# SCML1 – Sex comb on midleg-like protein 1 in Homo sapiens

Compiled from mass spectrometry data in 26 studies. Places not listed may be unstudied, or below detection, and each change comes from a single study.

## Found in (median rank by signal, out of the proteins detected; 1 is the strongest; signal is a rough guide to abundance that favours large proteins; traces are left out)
- Flp-In 293 cells  #3000 of 7700 (1 study)
- T-REx-293 cells  #3300 of 8900 (1 study)
- HEK293 Flp-In cells  #3700 of 8400 (1 study)
- HEK293 cells  #3400 of 6800 (9 studies, middle half 2600 to 3800)
- SW480 cells  #4700 of 8500 (1 study)
- Flp-In T-REx 293 cells  #4700 of 8300 (1 study)
- HEK293T cells  #4500 of 7400 (5 studies, 4100 to 5200)

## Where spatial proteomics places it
- cytosol (UniProt gives nucleus)  HEK293 cells

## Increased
- crude chromatin fraction of human HEK293 cells; heat shock vs control: 3.1× (n=3)
- crude chromatin fraction of human HEK293 cells; heat shock followed by recovery vs control: 2.8× (n=3)
- human HEK293 cells; Tim8b knockout vs wild type, both untreated: 1.7× (n=3)
- human HEK cells with inducible His-tagged SPG7; doxycycline-induced SPG7 E409Q vs uninduced (DMSO): 2× (n=5)
- human HEK293T cells; MLN4924 (2 µM, 24 h) vs DMSO: 2× (n=3)
- human HEK293T cells; MG132 vs DMSO in complete medium: 3.3× (n=4)
- human HT-1080 fibrosarcoma cells; elesclomol with CuCl2 vs vehicle (DMSO): 3.9× (n=3)
- H9 human embryonic stem cells differentiating into induced neurons by NGN2 induction; day 1 vs day 0 of neuronal differentiation: 8.5× (n=2)
- H9 human embryonic stem cells differentiating into induced neurons by NGN2 induction; day 2 vs day 0 of neuronal differentiation: 11× (n=2)
- H9 human embryonic stem cells differentiating into induced neurons by NGN2 induction; day 4 vs day 0 of neuronal differentiation: 4.8× (n=2)
- H9 human embryonic stem cells differentiating into induced neurons by NGN2 induction; day 6 vs day 0 of neuronal differentiation: 3.3× (n=2); this study has 3 more such comparisons

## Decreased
- human HEK293 cells; COX6B1 knockout vs wild type: 3× (n=3)
- human HEK293 cells; ATP5F1B knockout vs wild type: 2.2× (n=3)
- human HEK293 wild-type cells; hypoxia (1% O2, 1 week) vs normoxia (21% O2): 2.5× (n=3)

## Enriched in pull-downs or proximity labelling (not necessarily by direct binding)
- streptavidin pull-downs of biotinylated proteins from human HEK293 Flp-In T-REx cells expressing Myc-UltraID constructs; full-length RNPS1-UltraID vs NLS-UltraID control: quantified only in RNPS1 full-length (n=4)

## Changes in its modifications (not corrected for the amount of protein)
- S150 phosphorylation (Q9UN30): human DLD-1 cells; 10% serum (10 min) vs untreated: 90× higher (n=4)